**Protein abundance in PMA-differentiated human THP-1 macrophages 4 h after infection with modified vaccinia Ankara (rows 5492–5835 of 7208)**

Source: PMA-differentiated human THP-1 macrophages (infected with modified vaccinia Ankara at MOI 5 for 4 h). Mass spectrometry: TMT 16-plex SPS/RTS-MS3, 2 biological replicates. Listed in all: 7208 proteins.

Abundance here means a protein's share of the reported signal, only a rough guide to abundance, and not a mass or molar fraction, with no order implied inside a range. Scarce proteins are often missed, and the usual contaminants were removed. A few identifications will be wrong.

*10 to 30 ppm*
* AAGAB
* ACTR6
* ADAMTS15
* ADGRE2
* ADGRL2
* ADGRL3
* ADNP2
* AEBP2
* AGGF1
* AGPAT2
* AGPAT4
* AKNA
* ALKBH1
* ALOX5
* ANAPC13
* ANAPC16
* ANKRD13A
* ANO10
* AP1S1
* APP
* APTX
* ARHGAP6
* ARHGEF17
* ARL13B
* ARRDC1
* ASF1A
* ATF3
* ATF7
* ATG13
* ATG14
* ATP8B1
* ATPAF1
* B4GALT1
* BCL7B
* BORCS5
* BTD
* BUD13
* BUD31
* C11orf98
* C3orf38
* C4orf33
* C5orf24
* CAMKK1
* CARNMT1
* CASKIN2
* CASP6
* CASP9
* CCDC12
* CCDC127
* CCDC50
* CCDC97
* CD53
* CENPL
* CENPU
* CEP41
* CEP97
* CES2
* CFAP20
* CHFR
* CLK3
* CLNS1A
* CNNM2
* COL7A1
* COMMD1
* COMMD2
* COX6C
* CPEB4
* CPNE7
* CRACR2A
* CRIP1
* CRY2
* CST3
* CTCF
* CTU2
* CUSTOS
* DAPK1
* DCAF5
* DCSTAMP
* DENND1A
* DEPDC5
* DGKQ
* DHDDS
* DISC1
* DNAJC21
* DNAL1
* DTX2
* DUS1L
* DUSP1
* DYNC2LI1
* E2F4
* EEF1AKMT2
* EGR2
* EHD3
* EIF1AY
* ELP2
* EMC8
* EPG5
* ERF
* ERGIC1
* ERI1
* EVI2B
* EVI5L
* F8A1
* FAAP100
* FAM241A
* FCER1G
* FEZ2
* FKBP14
* FMR1
* GALNT11
* GBP2
* GDAP1
* GEMIN2
* GFOD1
* GGACT
* GLRX5
* GNB1L
* GNPDA2
* GNPNAT1
* GOLGA8O
* GOLM1
* GORAB
* GSE1
* GTF2H3
* GTF2H5
* HAVCR2
* HCFC2
* HDAC7
* HS3ST3A1
* HSPBAP1
* HTRA2
* IBTK
* IFT140
* IGF2BP3
* IKZF1
* IL1A
* IPO8
* IQSEC1
* IRF2BP2
* JMJD6
* JMY
* JPT1
* KCTD5
* KGD4
* KHDC4
* KIAA1191
* KIFC1
* KIFC3
* KLHDC4
* KPNA2
* LCOR
* LIG1
* LILRB4
* LLPH
* LMF2
* LPGAT1
* LRRC14
* LSM8
* LYSMD1
* MAN1C1
* MAP2K4
* MAP2K6
* MBOAT1
* MED25
* MED27
* MED8
* METTL26
* METTL9
* MGMT
* MIEF1
* MIER2
* MIF4GD
* MLXIP
* MNAT1
* MPV17
* MRPL30
* MRPL35
* MSI2
* MTG1
* MTRFR
* MVB12B
* MYD88
* NAF1
* NBEAL1
* NDC80
* NDUFA2
* NDUFS7
* NELFCD
* NEU1
* NFAT5
* NFATC1
* NFIL3
* NHERF2
* NLE1
* NOCT
* NUDT16
* NUDT19
* OXNAD1
* PAFAH1B2
* PAIP2
* PAM
* PCBD1
* PCMTD1
* PCSK6
* PDE6C
* PDXP
* PHLPP1
* PIAS4
* PIEZO1
* PIGO
* PIGU
* PITPNC1
* PLCL2
* PLEKHA3
* PLXNA3
* PNKD
* PNPLA4
* POLD3
* PPP1R37
* PPP2R5C
* PRAMEF18
* PRKAG2
* PRPSAP2
* PTAR1
* PTPN9
* PUS10
* PYROXD1
* RAB44
* RBM23
* RECK
* REEP4
* RFX2
* RGPD8
* RNF130
* RNF181
* RNF220
* RNF34
* RPL22L1
* RPRD1A
* RRM2B
* RSBN1
* RTN2
* RUBCNL
* RUNX1
* RWDD2A
* S1PR3
* SBF2
* SCAMP4
* SCAP
* SDHAF2
* SDHAF4
* SDR39U1
* SELENOS
* SEMA7A
* SERPINE1
* SFMBT2
* SFXN5
* SH3BP2
* SLAMF8
* SLC12A2
* SLC1A3
* SLC2A14
* SLC30A5
* SLC30A7
* SLC35F2
* SLC39A14
* SLC7A6OS
* SMYD5
* SNX32
* SNX33
* SOS2
* SPDL1
* SPICE1
* SPIRE1
* SPN
* SPPL2A
* SREBF2
* SRGN
* ST3GAL1
* STAG1
* STX10
* STX4
* STX6
* STX8
* STXBP5L
* SYNJ2BP
* SYVN1
* TAF1A
* TAF3
* TAF8
* TATDN3
* TBC1D20
* TBC1D7
* TBCEL
* TCF25
* TDRKH
* TEAD1
* TGFBR1
* TJP2
* TLK2
* TMED8
* TMEM115
* TMEM263
* TMEM63B
* TMUB1
* TNFAIP8L2
* TPK1
* TPRG1L
* TRIM16
* TRMT11
* TRMT61A
* TRPS1
* TSEN54
* TTL
* TTN
* TUBGCP4
* TWSG1
* TXNL4B
* UBAC2
* UBE2E3
* UBXN1
* USF1
* USF2
* VARS2
* VMA12
* VPS37C
* WASF1
* WDR18
* WDR41
* WDR59
* WDTC1
* YIF1B
* YIPF5
* ZBTB1
* ZBTB17
* ZBTB21
* ZDHHC3
* ZDHHC6
* ZFAND5
* ZNF217
* ZNF384
* ZNF385A
* ZNF609
* ZNF668